## arg12, Argininosuccinate synthase, Schizosaccharomyces pombe

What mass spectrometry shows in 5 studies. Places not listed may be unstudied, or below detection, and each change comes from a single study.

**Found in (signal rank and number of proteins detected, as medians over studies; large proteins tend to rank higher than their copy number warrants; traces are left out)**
  cultured cells	rank 140 of 1800 (4 studies, 110 to 160)

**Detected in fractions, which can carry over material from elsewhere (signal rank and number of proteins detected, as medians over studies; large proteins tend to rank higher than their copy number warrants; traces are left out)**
  cultured cells, culture medium	rank 360 of 2800 (1 study)

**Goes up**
  phosphate starvation for 12 h vs phosphate-replete medium [culture medium of Schizosaccharomyces pombe cells grown in defined synthetic medium for 12 h]: 2.9-fold (n=3)